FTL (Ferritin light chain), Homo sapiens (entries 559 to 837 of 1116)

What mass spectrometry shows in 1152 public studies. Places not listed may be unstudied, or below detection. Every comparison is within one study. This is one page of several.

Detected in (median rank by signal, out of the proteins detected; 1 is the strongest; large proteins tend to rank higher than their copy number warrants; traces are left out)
• HEK293 cells | no. 3300 of 7100 (18 studies, middle half 2400 to 4300)
• dermal microvascular endothelial cells | no. 3300 of 6700 (2 studies, 2400 to 4100)
• HFFF-TERT fibroblasts (Homo sapiens with human cytomegalovirus) | no. 3000 of 5800 (1 study)
• prostate cancer cells | no. 3900 of 9600 (1 study)
• hippocampal graft (Homo sapiens with Mus musculus) | no. 3500 of 7600 (1 study)
• liver endothelial cells | no. 3700 of 8400 (1 study)
• neural stem cells | no. 3700 of 8400 (2 studies, 2600 to 4800)
• T2 cells | no. 2800 of 4700 (1 study)
• Calu-3 cells | no. 3500 of 7400 (2 studies, 2500 to 4400)
• A549 cells (Homo sapiens with Simian adenovirus Y25 with Severe acute respiratory syndrome coronavirus 2) | no. 3200 of 6400 (1 study)
• A2780 cells | no. 2800 of 4800 (2 studies, 800 to 4800)
• DLD-1 cells | no. 3900 of 9300 (2 studies, 2600 to 5200)
• ERα-CALUX cells | no. 2800 of 4700 (1 study)
• lymphoma cell lines | no. 3900 of 9100 (1 study)
• RPMI-8226 cells | no. 2900 of 4900 (3 studies, 800 to 4100)
• HT-1080 cells | no. 3000 of 5000 (3 studies, 120 to 4600)
• SET-2 cells | no. 3200 of 5900 (1 study)
• SNU-423 cells | no. 3400 of 6600 (1 study)
• LM2 cells | no. 3600 of 7400 (1 study)
• LS174T cells | no. 3300 of 6000 (1 study)
• cancer cell lines | no. 3600 of 6900 (2 studies, 3500 to 3700)
• NT2-D1 cells | no. 3000 of 4800 (1 study)
• HAP1 cells | no. 3600 of 7100 (7 studies, 490 to 4500)
• pluripotent stem cells | no. 3300 of 5600 (1 study)
• LS180 cells | no. 4600 of 11000 (1 study)
• PC-3 cells | no. 3600 of 6600 (4 studies, 2400 to 4100)
• SW1990 cells | no. 3700 of 7000 (1 study)
• A549-hACE2 cells (Homo sapiens with Severe acute respiratory syndrome coronavirus 2) | no. 3600 of 6700 (1 study)
• mesangial cells | no. 3700 of 6800 (1 study)
• A549-hACE2 cells | no. 3600 of 6700 (1 study)
• SH-SY5Y cells | no. 4100 of 8400 (5 studies, 3100 to 5000)
• OCI-AML2 cells | no. 3500 of 6100 (1 study)
• SK-MEL-2 cells | no. 3600 of 6600 (1 study)
• EBC-1 cells | no. 3800 of 7100 (1 study)
• K029A cells | no. 3600 of 6300 (1 study)
• N/TERT keratinocytes | no. 3100 of 4700 (1 study)
• cultured cancer cells | no. 4100 of 8300 (1 study)
• LP-1 cells | no. 4100 of 8100 (1 study)
• CD4+CCR6+ T cells | no. 3200 of 5000 (1 study)
• colon cancer cells | no. 3600 of 6100 (1 study)
• CaOV3 cells | no. 3300 of 5000 (1 study)
• renal proximal tubular epithelial cells | no. 4000 of 7500 (1 study)
• Ewing sarcoma cells | no. 4000 of 7300 (1 study)
• KG-1 cells | no. 3700 of 6000 (1 study)
• HEL92.1.7 cells | no. 3600 of 5800 (1 study)
• SK-N-BE(2)-C cells | no. 3300 of 4700 (1 study)
• Jurkat cells | no. 4000 of 7000 (8 studies, middle half 2100 to 4900)
• UT-7 cells | no. 3600 of 5900 (1 study)
• 293T cells | no. 4200 of 7600 (1 study)
• iPSC-derived neuronal cells | no. 4200 of 7600 (1 study)
• Caco-2 cells | no. 4100 of 7400 (1 study)
• 293T cells (Homo sapiens with Severe acute respiratory syndrome coronavirus 2) | no. 4200 of 7600 (1 study)
• Caco-2 cells (Homo sapiens with Severe acute respiratory syndrome coronavirus 2) | no. 4100 of 7400 (1 study)
• KYSE-270 cells | no. 4400 of 8300 (1 study)
• hTERT RPE-1 cells | no. 3600 of 5500 (2 studies, 2700 to 4500)
• Flp-In 293 cells | no. 4300 of 7700 (1 study)
• anterior lens capsule | no. 3600 of 5500 (1 study)
• HMy2.C1R cells | no. 4300 of 7700 (1 study)
• NCI-H660 cells | no. 4800 of 9500 (1 study)
• MRC-5 cells (Homo sapiens with Simian adenovirus Y25 with Severe acute respiratory syndrome coronavirus 2) | no. 3800 of 5900 (1 study)
• BT-20 cells | no. 4400 of 8100 (1 study)
• low-grade serous ovarian carcinoma cell lines | no. 3600 of 5500 (1 study)
• HFFF-TERT fibroblasts | no. 4100 of 6900 (2 studies, 3200 to 5000)
• renal proximal tubular epithelial cells (Homo sapiens with BK polyomavirus) | no. 4300 of 7500 (1 study)
• SW620 cells | no. 4200 of 7200 (2 studies, 3400 to 5100)
• trophectoderm-like cells | no. 4600 of 8600 (1 study)
• MRC-5 cells | no. 3900 of 5900 (1 study)
• RS4;11 cells | no. 3900 of 5800 (1 study)
• NALM-6 cells | no. 4600 of 8100 (1 study)
• HFFF-TERT fibroblasts (Homo sapiens with Vaccinia virus) | no. 4200 of 6900 (2 studies, 3500 to 5000)
• Calu-3 cells (Homo sapiens with Severe acute respiratory syndrome coronavirus 2) | no. 4400 of 7400 (3 studies, 2200 to 5000)
• GP2d cells | no. 4000 of 6200 (1 study)
• HT-29 cells | no. 4900 of 9100 (3 studies, 3000 to 5800)
• SK-MEL-28 cells | no. 5400 of 11000 (1 study)
• HFFF2 cells (Homo sapiens with Human betaherpesvirus 5) | no. 4300 of 6800 (1 study)
• LNCaP AI cells | no. 4200 of 6700 (1 study)
• LS1034 cells | no. 4600 of 7900 (1 study)
• blood outgrowth endothelial cells | no. 4700 of 8300 (1 study)
• HUVEC-CS cells | no. 4000 of 5900 (1 study)
• DU145 cells | no. 4200 of 6200 (2 studies, 3900 to 4500)
• cervical squamous cell carcinoma cells | no. 4200 of 6300 (1 study)
• organotypic epidermis | no. 4400 of 6700 (1 study)
• MCF10A cells | no. 4600 of 7200 (3 studies, 1300 to 5000)
• BT-474 cells | no. 4300 of 6100 (3 studies, 2500 to 4800)
• KBM-7 cells | no. 4800 of 7500 (1 study)
• fibroblasts (Homo sapiens with Murine respirovirus) | no. 4700 of 7300 (1 study)
• embryoid bodies | no. 4800 of 7200 (1 study)
• QBI-293 cells | no. 4800 of 7000 (1 study)
• NCI-H1568 cells | no. 4800 of 7200 (1 study)
• 1BR3-hTERT cells | no. 4900 of 7400 (1 study)
• SNU-C5 cells | no. 5300 of 8000 (1 study)
• iPSC-derived neural cells | no. 5400 of 8300 (1 study)
• SNU-C5 cells (Homo sapiens with Escherichia coli) | no. 5800 of 9100 (1 study)
• TT cells | no. 5600 of 8100 (1 study)
• MDA-MB-468 cells | no. 6600 of 11000 (1 study)
• D283 Med cells | no. 6700 of 9600 (1 study)

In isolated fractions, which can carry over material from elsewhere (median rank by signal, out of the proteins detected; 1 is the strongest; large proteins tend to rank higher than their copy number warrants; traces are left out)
• cingulate gyrus, sarkosyl-insoluble fraction | no. 2 of 1100 (1 study)
• substantia nigra, neuromelanin granules | no. 9 of 1800 (1 study)
• frontal cortex, sarkosyl-insoluble fraction | no. 12 of 1400 (2 studies, 3 to 20)
• K562 cells, lysosomes | no. 25 of 3700 (1 study)
• lung, extracellular vesicles | no. 20 of 1800 (1 study)
• liver, microsomes | no. 34 of 3800 (1 study)
• A549 cells, late endosomes (Homo sapiens with Influenza A virus) | no. 49 of 7200 (1 study)
• middle frontal gyrus, membranes | no. 29 of 1700 (1 study)
• engineered vascular tissue, soluble extract | no. 84 of 8100 (1 study)
• breast adipose tissue, extracellular vesicles | no. 50 of 2300 (1 study)
• circulating angiogenic cells, culture medium | no. 38 of 1100 (1 study)
• cerebral cortex, sarkosyl-insoluble fraction | no. 49 of 1800 (1 study)
• brain white matter, myelin | no. 78 of 4600 (1 study)
• 3D bone model, culture medium | no. 82 of 2300 (1 study)
• K562 cells, lysosomal insoluble fraction | no. 110 of 3600 (1 study)
• placenta, culture medium | no. 42 of 490 (1 study)
• breast fibroblasts, extracellular vesicles | no. 66 of 1100 (1 study)
• mesenchymal stromal cells, extracellular vesicles | no. 94 of 2200 (1 study)
• IMR-90 cells, lysosomes | no. 74 of 1300 (1 study)
• MRC-5 cells, membranes | no. 110 of 2800 (1 study)
• Brodmann area 39 cortex, sarkosyl-insoluble fraction | no. 73 of 1200 (1 study)
• atherosclerotic plaque, culture medium | no. 47 of 470 (1 study)
• iPSC-derived astrocytes, extracellular vesicles | no. 130 of 3600 (1 study)
• myoblasts, membranes | no. 120 of 3000 (1 study)
• musculoskeletal amyloidoma, Congo red-positive regions | no. 37 of 260 (1 study)
• spinal cord, synaptoneurosomes | no. 190 of 5500 (1 study)
• prefrontal cortex, large extracellular vesicles | no. 65 of 620 (1 study)
• frontal cortex, aggregate-depleted supernatant | no. 100 of 1500 (1 study)
• PLB-985 cells, extracellular vesicles (Homo sapiens with Aspergillus fumigatus) | no. 110 of 1500 (1 study)
• H522 cells, culture medium | no. 100 of 1300 (1 study)
• kidney organoids, extracellular matrix | no. 170 of 3500 (1 study)
• A549 cells, early endosomes (Homo sapiens with Influenza A virus) | no. 260 of 7400 (1 study)
• H2228 cells, culture medium | no. 110 of 1300 (1 study)
• PANC-1 cells, culture medium | no. 120 of 1600 (1 study)
• CD8+ T cells, extracellular vesicles | no. 79 of 580 (1 study)
• glioma cells, extracellular vesicles | no. 100 of 980 (1 study)
• lung, soluble fraction | no. 160 of 2300 (1 study)
• PLB-985 cells, extracellular vesicles | no. 140 of 1500 (1 study)
• melanoma cells, 40S ribosomal subunits | no. 83 of 460 (1 study)
• IMR-90 cells, insoluble fraction | no. 340 of 7300 (1 study)
• substantia nigra pars compacta, neuromelanin granules | no. 140 of 1200 (1 study)
• MDA-MB-231 cells, extracellular vesicles | no. 190 of 1900 (3 studies, 170 to 610)
• lung, insoluble fraction | no. 160 of 1400 (1 study)
• appendix, lysosome-enriched fraction | no. 200 of 2100 (1 study)
• brain, sarkosyl-insoluble fraction | no. 220 of 2500 (1 study)
• adipocytes, extracellular vesicles | no. 140 of 920 (1 study)
• dermis, salt-extractable matrix | no. 110 of 640 (1 study)
• stromal vascular fraction, extracellular vesicles | no. 93 of 390 (1 study)
• kidney machine perfusate, depleted of abundant proteins | no. 120 of 600 (1 study)
• ascites, extracellular vesicles | no. 180 of 1500 (1 study)
• liver, S9 fraction | no. 140 of 850 (1 study)
• urine, extracellular vesicles | no. 210 of 1700 (3 studies, 90 to 620)
• amniotic fluid, extracellular vesicles | no. 290 of 3400 (3 studies, 77 to 810)
• THP-1 cells, culture medium | no. 220 of 2000 (1 study)
• HPDE cells, culture medium | no. 220 of 2000 (1 study)
• liver, mitochondria | no. 110 of 480 (1 study)
• kidney organoids, cellular fraction | no. 340 of 4100 (1 study)
• substantia nigra, synaptosomes | no. 170 of 1100 (1 study)
• prefrontal cortex, extracellular matrix | no. 100 of 350 (1 study)
• cerebral cortex, insoluble fraction | no. 190 of 1200 (1 study)
• prefrontal cortex, small extracellular vesicles | no. 120 of 440 (1 study)
• HCT116 cells, culture medium | no. 270 of 2400 (1 study)
• HT-1197 cells, amyloid fraction | no. 220 of 1500 (1 study)
• HEK293T cells, lysosomes | no. 300 of 2700 (1 study)
• adipocytes, culture medium | no. 240 of 1600 (1 study)
• bone marrow, extracellular vesicles | no. 190 of 950 (1 study)
• glomerulus, cellular fraction | no. 310 of 2300 (1 study)
• endometrial tumor, extracellular vesicles | no. 200 of 900 (1 study)
• SW480 cells, culture medium | no. 410 of 3700 (2 studies, 310 to 500)
• aortic valve, extracellular vesicles | no. 200 of 900 (1 study)
• MDA-MB-231 cells, culture medium | no. 360 of 2800 (2 studies, 350 to 380)
• bronchoalveolar lavage fluid, depleted of abundant proteins | no. 240 of 1200 (2 studies, 150 to 330)
• cerebral cortex, synaptoneurosomes | no. 520 of 5400 (1 study)
• HEK293F cells, sucrose cushion pellet | no. 320 of 2000 (1 study)
• HEK293F cells, cytoplasm | no. 550 of 5700 (1 study)
• AGS cells, extracellular vesicles (Homo sapiens with Helicobacter pylori) | no. 300 of 1600 (1 study)
• aorta, anion exchange early peak | no. 270 of 1200 (1 study)
• H1703 cells, culture medium | no. 260 of 1100 (1 study)
• spinal cord, insoluble fraction | no. 200 of 690 (1 study)
• aortic valve, core matrisome extract | no. 220 of 740 (1 study)
• blood serum, depleted of abundant proteins | no. 260 of 1100 (3 studies, 210 to 320)
• white matter, extracellular vesicles | no. 480 of 3500 (1 study)
• bone marrow mesenchymal stromal cells, culture medium | no. 360 of 1900 (1 study)
• RT4 cells, amyloid fraction | no. 300 of 1300 (1 study)
• RKO cells, culture medium | no. 390 of 2200 (1 study)
• IMR-90 cells, soluble fraction | no. 720 of 7100 (1 study)
• cerebrospinal fluid, extracellular vesicles | no. 310 of 1300 (1 study)
• iPSC-derived astrocytes, extracellular vesicles (Homo sapiens with JC polyomavirus) | no. 530 of 3600 (1 study)
• pancreatic cancer stem cells, culture medium | no. 330 of 1400 (1 study)
• induced pluripotent stem cells, culture medium | no. 350 of 1600 (1 study)
• foreskin fibroblasts, cytoplasm | no. 690 of 5900 (1 study)
• carotid atherosclerotic plaque, extracellular vesicles | no. 280 of 980 (2 studies, 260 to 300)
• dental pulp stem cells, culture medium | no. 430 of 2300 (1 study)
• liver, low-speed pellet | no. 560 of 3600 (1 study)
• ASC52telo cells, extracellular vesicles | no. 570 of 3700 (1 study)
• kidney tubulointerstitium, extracellular matrix-enriched fraction | no. 370 of 1500 (1 study)
• engineered vascular tissue, ECM-enriched extract (guanidine) | no. 850 of 7800 (1 study)
• LNCaP cells, extracellular vesicles | no. 620 of 3800 (1 study)
• MIA PaCa-2 cells, membranes | no. 480 of 2300 (1 study)
• angular gyrus, sarkosyl-insoluble fraction | no. 890 of 7500 (1 study)
• ARPE-19 cells, extracellular vesicles | no. 430 of 1700 (1 study)
• lung cancer cell lines, culture medium | no. 670 of 4100 (1 study)
• glioblastoma cells, culture medium | no. 530 of 2300 (1 study)
• BEAS-2B cells, cytoplasm | no. 700 of 3800 (1 study)
• nasal epithelial cells, mucus | no. 760 of 4000 (1 study)
• H1299 cells, nuclear inclusions | no. 710 of 3300 (1 study)
• iPSC-derived cardiac fibroblast matrix, decellularized extracellular matrix | no. 940 of 5700 (1 study)
• stem cells from human exfoliated deciduous teeth, culture medium | no. 580 of 2100 (1 study)
• aorta, whole extract | no. 560 of 2000 (1 study)
• kidney tubulointerstitium, cellular fraction | no. 570 of 2000 (1 study)
• HEK293T cells, mitochondria | no. 690 of 2900 (1 study)
• retina, lysis buffer extract | no. 870 of 4400 (1 study)
• HBEC34-KT cells, culture medium | no. 930 of 5000 (1 study)
• foreskin fibroblasts, nucleus | no. 920 of 4500 (1 study)
• hippocampus, lysis buffer extract | no. 920 of 4300 (1 study)
• vascular smooth muscle cells, extracellular vesicles | no. 900 of 3900 (1 study)
• HEK293 cells, mitochondria | no. 800 of 3100 (2 studies, 660 to 950)
• pancreatic ductal adenocarcinoma cells, secretome | no. 810 of 3100 (1 study)
• hippocampus, RIPA buffer extract | no. 970 of 4200 (1 study)
• cancer-associated fibroblasts, culture medium | no. 970 of 4100 (1 study)
• retina, RIPA buffer extract | no. 1100 of 4600 (1 study)
• HEK293T cells, microsomes | no. 1400 of 6400 (1 study)
• SK-N-BE(2)-C cells, plasma membrane | no. 1300 of 4900 (1 study)
• bronchial epithelial cells, mucus | no. 1200 of 4000 (1 study)
• colorectal cancer cell lines, culture medium | no. 1200 of 4100 (1 study)
• cerebral cortex, microvessels | no. 1500 of 6100 (1 study)

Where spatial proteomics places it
• lysosome | MRC-5 cells, HFFF2 cells, fibroblasts, U2OS cells, HEK293 cells, iNeurons, A549 cells

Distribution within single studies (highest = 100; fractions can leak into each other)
• HBMEC/ciB cells crude membranes 100, HBMEC/ciB cells plasma membrane 87, hCMEC/D3 cells crude membranes 29, hCMEC/D3 cells plasma membrane 27
• BT-549 cells 100, HCC1937 cells 62, LCC2 cells 41, MCF7 cells 37, down to SK-BR-3 cells 25
• CAL-51 cells 100, HCC1419 cells 54, MCF7 cells 51, BT-20 cells 46, down to T47D cells 25
• MDA-MB-231 cells 100, BT-549 cells 81, HCC1937 cells 69, SUM185PE cells 58, down to MDA-MB-468 cells 28
• induced pluripotent stem cells 100, foreskin fibroblasts 81, embryoid bodies 22
• induced pluripotent stem cells 100, RKO cells 27, HT-29 cells 17
• embryonic stem cells 100, foreskin fibroblasts 37, embryoid bodies 29
• embryonic stem cells 100, foreskin fibroblasts 32, embryoid bodies 29
• MM1 cells 100, HL-60 cells 87, EOL-1 cells 64, OCI-AML5 cells 46, down to ME-1 cells 5
• RPMI-7951 cells 100, SK-MEL-1 cells 62, G-361 cells 28, A375 cells 16, down to SH-4 cells 7
• COG-LL-355h cells 100, COG-LL-394h cells 76, MHH-CALL-4 cells 60, MN-60 cells 48, down to MOLT-14 cells 7
• COR-L24 cells 100, SU.86.86 cells 52, KYSE-270 cells 22, TT cells 10
• fractions of trophectoderm stem cells: extracellular vesicles 100, whole 50, nanovesicles 42
• SK-N-AS cells 100, Jurkat cells 37, HEK293T cells 11, CAL-33 cells 7
• adipocytes 100, white adipose tissue 67, stromal vascular fraction 20
• Huh7 cells 100, SNU-387 cells 25, HepG2 cells 21, HuH-1 cells 21, down to HuH-6 cells 1
• BLM cells 100, K562 cells 88, SK-MEL-147 cells 87, A431 cells 48, down to Jurkat cells 5
• MIA PaCa-2 cells 100, PANC-1 cells 28, SW1990 cells 27, Panc 10.05 cells 15, down to AsPC-1 cells 2
• HepG2 cells 100, RKO cells 34, LNCaP cells 13, Jurkat cells 12, down to MCF7 cells 1
• Huh7 cells 100, SNU-387 cells 25, HepG2 cells 21, HuH-1 cells 21, down to Huh-6 cells 1
• NCI-H1437 cells culture medium 100, NCI-H23 cells culture medium 89, NCI-H1975 cells culture medium 39
• GIN31 cells membranes 100, GIN28 cells membranes 39, astrocytes membranes 16, GIN8 cells membranes 16
• pancreatic stellate cells 100, PANC-1 and stellate cell co-culture 44, PANC-1 cells 12
• pancreatic stellate cells 100, PANC-1 and stellate cell co-culture 13
• bone marrow reticulocytes 100
• gastric tumor stroma 100, gastric tumor tissue 60, gastric tumor tissue immune cells 44
• fractions of DiFi cells: non-vesicular fraction 100, heavy extracellular vesicles 3, extracellular vesicles 1
• fractions of HEK293T cells: microsomes 100, REEP5-positive ER membrane vesicles 74, whole 42
• fractions of HEK293T cells: microsomes 100, SEC61b-positive ER membrane vesicles 71, whole 47
• fractions of aorta: anion exchange early peak 100, anion exchange late peak 22, whole extract 17
• fractions of MDA-MB-231 cells: small extracellular vesicles 100, blebbisomes 89, motile vesicles 81, large extracellular vesicles 47

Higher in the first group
• dBET6-resistant vs parental, in human A1847 ovarian cancer cells: 2.4× (n=4)
• vemurafenib (24 h) vs untreated, in human A375 melanoma cells: 1.5× (n=3)
• CR-1-31-B (10 nM, 36 h) vs DMSO, in human A375 melanoma cells: 2.2× (n=4)
• CR-1-31-B (10 nM, 36 h) vs DMSO, in BRAF-inhibitor-resistant human A375R melanoma cells selected with PLX4032: 2.2× (n=4)
• gefitinib (48 h) vs untreated, both with control siRNA, in human A431 epidermoid carcinoma cells: 1.3× (n=3)
• PR8 wild-type influenza A virus infection vs mock, in human A549 cells: 2.1× (n=6)
• PR8 virus with NS1 F103/M106 infection vs mock, in human A549 cells: 3.5× (n=6)
• NS1 G184R vs NS1 G184 virus (dsRNA-binding mutant, F103/M106 background), in human A549 cells: 2.4× (n=6)
• cisplatin vs dimethylformamide vehicle, in human A549 lung carcinoma cells: 2.1× (n=5)
• UNC0642 vs DMSO, SARS-CoV-2 infected, in human A549-hACE2 cells: 1.5× (n=2)
• doxycycline-induced EWSR1-FLI1 knockdown vs untreated, in human A673 Ewing sarcoma cells with doxycycline-inducible EWSR1-FLI1 shRNA: 1.9× (n=3)
• metabolite adjuvants vs without adjuvants, in human BE(2)-C neuroblastoma cells: 1.6× (n=3)
• 24 h after induction vs uninduced, both DMSO vehicle, in chromatin fraction of human BLaER1 cells: 3× (n=3)
• ARDS vs healthy control, in sorted CD14++CD16- classical blood monocytes of adults: 5.7× (n=4)
• leukocyte adhesion deficiency vs healthy, in purified blood neutrophil granulocytes from humans: 3.4× (n=3)
• dilated cardiomyopathy vs healthy controls, in blood plasma of adult humans depleted of 14 abundant proteins: 1.6× (n=25)
• COVID-19 patients vs healthy controls, in high-abundance-protein-depleted serum from adult humans: 1.5× (n=7)
• activated TB vs controls, in serum extracellular vesicles from healthy adult volunteers in a TB risk study: 2.6× (n=16)
• tuberculosis at diagnosis vs controls, in extracellular vesicles isolated from human serum: 2.6× (n=16)
• anoxia vs 20% oxygen, in cultured human bone marrow mesenchymal stem cells: 3.9× (n=3)
• ischemia vs 20% oxygen, in cultured human bone marrow mesenchymal stem cells: 3.8× (n=3)
• interferon gamma vs untreated, in cultured human brain endothelial cells: 2.3× (n=3)
• BT-549 triple-negative breast cancer cells vs non-tumorigenic MCF-10A cells, in human BT-549 breast cancer cells vs human MCF-10A breast epithelial cells: 1.8× (n=9)
• ancestral SARS-CoV-2 (7 days) vs UV-inactivated ancestral virus, in human Calu-3 lung adenocarcinoma cells: 1.4× (n=3)
• alpha variant SARS-CoV-2 (7 days) vs not infected, in human Calu-3 lung adenocarcinoma cells: 1.7× (n=3)